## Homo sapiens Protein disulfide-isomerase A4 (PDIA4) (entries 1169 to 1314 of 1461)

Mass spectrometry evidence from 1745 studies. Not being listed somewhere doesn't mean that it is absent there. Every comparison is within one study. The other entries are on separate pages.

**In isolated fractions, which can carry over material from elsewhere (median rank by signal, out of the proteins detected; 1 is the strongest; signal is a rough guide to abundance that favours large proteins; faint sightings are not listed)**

- MEG-01 cells, secretome — no. 430 of 2300 (1 study)
- breast cancer bone metastatic cells, Dact1 condensates — no. 290 of 1100 (1 study)
- BLaER1 cells, chromatin — no. 620 of 4800 (1 study)
- HEK293 cells, exported nanoparticle-condensate complexes — no. 450 of 2500 (1 study)
- brain microvessels, microvessels — no. 360 of 1600 (1 study)
- blood, depleted of abundant proteins — no. 300 of 1100 (1 study)
- HUVEC, extracellular matrix deposit — no. 380 of 1700 (1 study)
- HIPEC cells, extracellular vesicles (Homo sapiens with Human betaherpesvirus 5) — no. 450 of 2300 (1 study)
- MDA-MB-231 cells, cytosol — no. 610 of 4200 (1 study)
- HEK293T cells, FUS droplets — no. 480 of 2400 (1 study)
- bone marrow mesenchymal stromal cells, culture medium — no. 440 of 1900 (1 study)
- aorta, whole extract — no. 350 of 1200 (1 study)
- AMO-1 cells, cell surface — no. 520 of 2600 (3 studies, 150 to 600)
- LoVo cells, extracellular vesicles — no. 450 of 2000 (1 study)
- appendix, lysosome-enriched fraction — no. 470 of 2100 (1 study)
- blood plasma, depleted of abundant proteins — no. 580 of 3100 (2 studies, 210 to 940)
- iPSC-derived cardiomyocytes, culture medium — no. 410 of 1500 (1 study)
- SU-DHL-5 cells, chromatin — no. 630 of 3400 (1 study)
- retina, lysis buffer extract — no. 730 of 4400 (1 study)
- OMM2.5 cells, extracellular vesicles — no. 440 of 1600 (1 study)
- cerebral cortex, microvessels — no. 860 of 6100 (1 study)
- KG-1a cells, SMA-resistant membranes — no. 580 of 2700 (1 study)
- aorta, anion exchange late peak — no. 460 of 1700 (1 study)
- liver, RIPA-insoluble fraction — no. 450 of 1600 (1 study)
- retina, RIPA buffer extract — no. 780 of 4600 (1 study)
- iPSC-derived motor neurons, synaptosomes — no. 700 of 3300 (1 study)
- Caco-2 cells, extracellular vesicles — no. 500 of 1700 (1 study)
- RPE1 cells, DNA-protein cross-links — no. 580 of 2200 (1 study)
- HCT116 cells, mitochondria — no. 530 of 1900 (2 studies, 260 to 800)
- EBV B lymphoblastoid cells, cell surface — no. 680 of 2700 (1 study)
- KE-37 cells, centrosomes — no. 730 of 3000 (1 study)
- SK-BR-3 cells, membranes — no. 680 of 2500 (1 study)
- RS4;11 cells, cell surface — no. 710 of 2600 (1 study)
- fetal cortex cerebroids, soluble ECM fraction — no. 740 of 2800 (1 study)
- MOLM-14 cells, extracellular vesicles — no. 770 of 2800 (1 study)
- hippocampus, lysis buffer extract — no. 960 of 4300 (1 study)
- white matter, extracellular vesicles — no. 870 of 3500 (1 study)
- ARH-77 cells, cell surface — no. 740 of 2500 (1 study)
- brain white matter, myelin — no. 1000 of 4600 (1 study)
- angular gyrus, sarkosyl-insoluble fraction — no. 1400 of 7500 (1 study)
- hippocampus, RIPA buffer extract — no. 1100 of 4200 (1 study)
- RPE1 cells, chromatin — no. 1300 of 4600 (1 study)

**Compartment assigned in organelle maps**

- endoplasmic reticulum — U2OS cells, Flp-In 293 cells, MRC-5 cells, fibroblasts, HFFF2 cells, liver, HEK293 cells, SGBS adipocytes, THP-1 cells, iNeurons, CFBE41o- cells, A549 cells

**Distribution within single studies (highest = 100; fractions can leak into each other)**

- endometrium cancer cell lines 100, central nervous system cancer cell lines 94, soft tissue cancer cell lines 78, prostate cancer cell lines 77, down to thyroid cancer cells 39
- hCMEC/D3 cells crude membranes 100, HBMEC/ciB cells crude membranes 62, hCMEC/D3 cells plasma membrane 56, HBMEC/ciB cells plasma membrane 40
- HCC1569 cells 100, BT-549 cells 34, HCC1187 cells 33, HCC70 cells 33, down to LCC2 cells 17
- MDA-MB-231 cells 100, HCC2157 cells 94, BT-549 cells 87, MDA-MB-453 cells 84, down to HCC1599 cells 44
- HCC2157 cells 100, MDA-MB-453 cells 77, SUM185PE cells 75, BT-549 cells 74, down to HCC1599 cells 38
- neural progenitor cells 100, induced pluripotent stem cells 72, cortical neurons 31
- hepatocytes 100, Kupffer cells 38, hepatic stellate cells 14, liver sinusoidal endothelial cells 12
- ACHN cells 100, Caki-2 cells 96, A-498 cells 95, Caki-1 cells 86, down to ECRF24 cells 45
- SUP-B15 cells cell surface 100, BV-173 cells cell surface 80, TOM-1 cells cell surface 67, SEM cells cell surface 53, down to REH cells cell surface 6
- NB4 cells 100, HL-60 cells 98, Mono-Mac-6 cells 75, MM6 cells 69, down to KG-1a cells 21
- SH-4 cells 100, RPMI-7951 cells 91, SK-MEL-3 cells 81, A375 cells 60, down to SK-MEL-1 cells 48
- Kasumi-10 cells 100, TANOUE cells 88, CCRF-SB cells 78, TALL-104 cells 77, down to HPB-ALL cells 19
- TANOUE cells 100, Kasumi-2 cells 99, 697 cells 84, TALL-104 cells 80, down to HPB-ALL cells 28
- SU.86.86 cells 100, TT cells 62, KYSE-270 cells 45, COR-L24 cells 35
- Caco-2 cells membranes 100, PNT2 cells membranes 60, SK-BR-3 cells membranes 30
- fractions of trophectoderm stem cells: whole 100, nanovesicles 58, extracellular vesicles 39
- SK-N-AS cells 100, HEK293T cells 29, CAL-33 cells 28, Jurkat cells 25
- stromal vascular fraction 100, white adipose tissue 47, adipocytes 43
- HCT116 cells 100, RPE1 cells 83, HEK293T cells 81, U2OS cells 43
- PLC/PRF/5 cells 100, HepG2 cells 69, Huh7 cells 49, HuH-6 cells 48, down to HLE cells 18
- A431 cells 100, NCI-H2030 cells 89, MCF7 cells 75, NCI-H1975 cells 73, down to BLM cells 31
- SW1990 cells 100, HPAC cells 59, Panc 10.05 cells 46, AsPC-1 cells 42, down to MIA PaCa-2 cells 24
- HepG2 cells 100, MCF7 cells 66, GAMG cells 64, LNCaP cells 56, down to U2OS cells 27
- PLC/PRF/5 cells 100, HepG2 cells 69, Huh7 cells 49, Huh-6 cells 48, down to PH5CM-LTb1 cells 18
- SH-SY5Y cells 100, NLF cells 51, NBL-S cells 28
- OVSAHO cells 100, KURAMOCHI cells 76, CaOV3 cells 57, IGROV1 cells 56, down to SK-OV-3 cells 20
- gastric tumor tissue 100, gastric tumor stroma 46, gastric tumor tissue immune cells 40
- MOLM-16 cells 100, K562 cells 64, NOMO-1 cells 46
- BT-549 cells 100, MCF10A cells 76, MDA-MB-231 cells 47
- distal colon 100, proximal colon 84, terminal ileum 49
- fractions of HEK293T cells: REEP5-positive ER membrane vesicles 100, microsomes 17, whole 7
- fractions of HEK293T cells: SEC61b-positive ER membrane vesicles 100, microsomes 18, whole 7
- fractions of aorta: anion exchange early peak 100, whole extract 6, anion exchange late peak 5
- fractions of MDA-MB-231 cells: motile vesicles 100, large extracellular vesicles 91, blebbisomes 41, small extracellular vesicles 2

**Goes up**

- human 22Rv1 prostate cancer cells vs human RWPE-1 benign prostate epithelial cells | 22Rv1 prostate cancer cells vs benign RWPE-1 cells, both in MEM | 15x (n=3)
- human A375 melanoma cells | tunicamycin vs untreated, in parental cells | 3.5x (n=3, technical repeats)
- human A375 melanoma cells | 6-thioguanine vs untreated, in parental cells | 2.3x (n=3, technical repeats)
- human A549 lung carcinoma cells | PRDX6 knockdown vs control siRNA | 1.6x (n=3)
- human A549 lung carcinoma cells | PRDX6 knockdown vs control siRNA, both with 4 Gy ionizing radiation | 1.6x (n=3)
- human A673 Ewing sarcoma cells with doxycycline-inducible EWSR1-FLI1 shRNA | doxycycline-induced EWSR1-FLI1 knockdown vs untreated | 1.8x (n=3)
- ascending colon biopsies from pediatric patients | ulcerative colitis affected area vs control | 1.7x (n=30)
- primary B cells isolated from human peripheral blood and cultured | EBV infection (7 days) vs uninfected | 1.5x (n=3)
- primary B cells isolated from human peripheral blood and cultured | EBV infection (14 days) vs uninfected | 2.4x (n=3)
- primary B cells isolated from human peripheral blood and cultured | EBV infection (28 days) vs uninfected | 2.7x (n=3)
- sorted CD14++CD16- classical blood monocytes of adults | ARDS vs healthy control | 2.5x (n=4)
- extracellular vesicles released by primary human brain microvascular endothelial cells grown in culture | 50 µM morphine (24 h) vs untreated | 2.1x (n=3)
- extracellular vesicles released by primary human brain microvascular endothelial cells grown in culture | 100 µM morphine (24 h) vs untreated | 2.1x (n=3)
- primary chronic lymphocytic leukemia B cells from peripheral blood of patients, cultured ex vivo | 96 h after BCR stimulation vs before stimulation | 1.8x (n=6)
- cultured human cells | FBL knockdown vs scrambled control, 96 h | 1.4x (n=3)
- cultured human cells | STM METTL3 inhibitor vs DMSO | 1.8x (n=4)
- conditioned medium of human H1299 leader subpopulation cells vs conditioned medium of human H1299 follower subpopulation cells | leader vs follower subpopulation | 2.6x (n=4)
- conditioned medium of human DiFi colorectal cancer cells | 3D bioreactor vs 2D plate culture, exomeres | 2.3x (n=3)
- conditioned medium of human DiFi colorectal cancer cells | 3D bioreactor vs 2D plate culture, supermeres | 2.7x (n=3)
- esophageal biopsies from humans | Barrett's esophagus vs normal esophagus | 5.8x (n=5)
- human HAP1 cells | USP18 knockout vs wild type, both treated with IFN | 1.7x (n=3)
- human HAP1 cells | IFNα2a vs untreated, in USP18 knockout | 1.7x (n=3)
- human Flp-In T-REx HEK293 cells inducibly expressing V5-FLAG-tagged GCase or empty vector | E326K GCase overexpression vs empty vector | 2.5x (n=2)
- human Flp-In T-REx HEK293 cells inducibly expressing V5-FLAG-tagged GCase or empty vector | L444P GCase overexpression vs empty vector | 2.3x (n=2)
- human HEK293T cells | chronic heat stress 39 °C for 4 days vs 37 °C, wild type | 2x (n=3)
- human HEK293T cells | chronic heat stress 39 °C for 4 days vs 37 °C, Hsp90α knockout | 2.2x (n=3)
- human HEK293T cells | chronic heat stress 39 °C for 4 days vs 37 °C, Hsp90β knockout | 2x (n=3)
- CD34-positive hematopoietic stem cells from mobilized peripheral blood of healthy donors, expanded in vitro | 14 days on 2D polystyrene vs day 0 | 1.9x (n=4)
- CD34-positive hematopoietic stem cells from mobilized peripheral blood of healthy donors, expanded in vitro | 14 days on 3D PDMS scaffolds vs day 0 | 1.9x (n=4)
- human induced pluripotent stem cells undergoing hepatogenic differentiation | day 12 of hepatogenic differentiation vs day 0 undifferentiated | 1.9x (n=4)
- human induced pluripotent stem cells undergoing hepatogenic differentiation | day 12 of HC3X differentiation vs day 0 undifferentiated | 2.2x (n=4)
- human induced pluripotent stem cells undergoing hepatogenic differentiation | day 20 of HC3X differentiation vs day 0 undifferentiated | 2.3x (n=4)
- human HFFF-TERT fibroblasts, cell-surface glycoprotein enrichment | vaccinia virus infection (18 h) vs mock | 2.1x (n=2)
- human HL-60 acute myeloid leukemia cells | venetoclax-azacitidine resistant subline vs parental | 1.6x (n=4)
- induced hepatocytes differentiated from human iPSCs in culture vs human induced pluripotent stem cells | induced hepatocytes vs iPSCs, both control | 1.6x (n=5)
- human H9 embryonic stem cell-derived induced neurons at day 20 of differentiation | ATG12 knockout vs wild type | 1.4x (n=4)
- small extracellular vesicles from the supernatant of human iPSC-derived astrocytes | JC polyomavirus infection (day 14) vs mock infection | 1.6x (n=4)
- small extracellular vesicles from the supernatant of human iPSC-derived astrocytes | JC polyomavirus infection (day 21) vs mock infection | 1.9x (n=4)
- small extracellular vesicles from the supernatant of human iPSC-derived astrocytes | JC polyomavirus infection (day 28) vs mock infection | 2x (n=4)
- small extracellular vesicles from the supernatant of human iPSC-derived astrocytes | TNFα and IL-1β stimulation (14 days) vs unstimulated | 1.7x (n=5)
- human Ff-I01 iPSCs differentiated into hepatocyte-like cells in 2D culture | day 4 of differentiation vs day 0 iPSCs | 2.4x (n=2)
- human Ff-I01 iPSCs differentiated into hepatocyte-like cells in 2D culture | day 7 of differentiation vs day 0 iPSCs | 2.1x (n=3)
- human Ff-I01 iPSCs differentiated into hepatocyte-like cells in 2D culture | day 9 of differentiation vs day 0 iPSCs | 1.5x (n=3)
- human Ff-I01 iPSCs differentiated into hepatocyte-like cells in 2D culture | day 11 of differentiation vs day 0 iPSCs | 2.1x (n=3); this study has 3 more such comparisons
- formalin-fixed paraffin-embedded kidney transplant biopsies from patients | polyomavirus BK nephropathy vs stable graft function control | 4.2x (n=5, technical repeats)
- immortalized human KM155C25 skeletal muscle satellite cells | differentiation day 4 (96 h) vs proliferating myoblasts (day -1) | 1.5x (n=3)
- fresh-frozen tumour tissue from patients with liver or bile duct cancers | hepatocellular carcinoma vs intrahepatic cholangiocarcinoma on normal liver | 4.2x (n=6)
- human LNCaP prostate cancer cells vs human RWPE-1 benign prostate epithelial cells | LNCaP prostate cancer cells vs benign RWPE-1 cells, both in MEM | 3.2x (n=3)
- human LNCaP cells | compound T (48 h) vs DMSO | 1.5x (n=3)
- lung tissue biopsies from adult patients | idiopathic pulmonary fibrosis vs control | 1.7x (n=11)
- surgically resected lung tissue from lung adenocarcinoma patients | lung adenocarcinoma vs matched adjacent normal lung | 3.3x (n=22)
- lung tissue of non-small cell lung cancer patients | lung tumor vs normal tumor-adjacent tissue | 1.8x (n=25)
- monocyte-derived myeloid cells from healthy human blood donors vs monocytes from healthy human blood donors | M1 macrophages vs monocytes | 1.7x (n=3)
- monocyte-derived myeloid cells from healthy human blood donors vs monocytes from healthy human blood donors | M2 macrophages vs monocytes | 1.5x (n=3)
- human MCF10A cells | TGF-β1 (10 days) vs untreated | 1.6x (n=2)
- human MDA-MB-231 breast cancer cells | palbociclib (7 days) vs DMSO, in serum-containing medium | 1.6x (n=2)
- human MDA-MB-231 breast cancer cells | palbociclib (7 days) vs DMSO, serum-free medium for the last 24 h | 1.6x (n=3)
- human MM.1S multiple myeloma cells | E14 (1 µM, 18 h) vs DMSO | 1.9x (n=4)
- human high-grade serous ovarian cancer cells | BCL2 inhibitor (72 h) vs DMSO | 1.6x (n=3)
- human pancreatic ductal adenocarcinoma cells | JWJ-01-306 (5 days) vs DMSO | 2.1x (n=3)
- human pancreatic ductal adenocarcinoma cells | sotorasib plus JWJ-01-306 vs sotorasib alone (5 days) | 1.8x (n=3)
- pancreatic cells differentiated in vitro from human embryonic stem cell line HUES8 | day 59 duct-like organoids vs day 13 pancreatic progenitors | 1.7x (n=3)
- human PC3 prostate cancer cells vs human RWPE-1 benign prostate epithelial cells | PC3 prostate cancer cells vs benign RWPE-1 cells, both in MEM | 5.5x (n=3)
- prostate tissue from men after radical prostatectomy | prostate cancer (all five grades pooled) vs benign prostatic hyperplasia | 2.2x (n=5)
- laser-microdissected cells from formalin-fixed prostate tissue of a patient with signet ring cell carcinoma | signet ring carcinoma cells vs non-cancerous epithelial cells | 1.6x (n=3)
- orthotopic tumours from human LNCaP prostate cancer cells grown in the prostate of male nude mice | castration-resistant LNCaP-AI vs hormone-naive LNCaP tumours | 2x (n=3)
- proteinase K-resistant amyloid-enriched pellet from human RT4 bladder cancer cells | formic acid vs water resuspension of the pellet | quantified only in Formic acid (n=3)
- human RWPE-1 benign prostate epithelial cells | KSFM vs MEM culture medium in RWPE-1 cells | 1.9x (n=3)
- human SH-SY5Y neuroblastoma cells | FT671 vs DMSO, undifferentiated | 1.5x (n=3)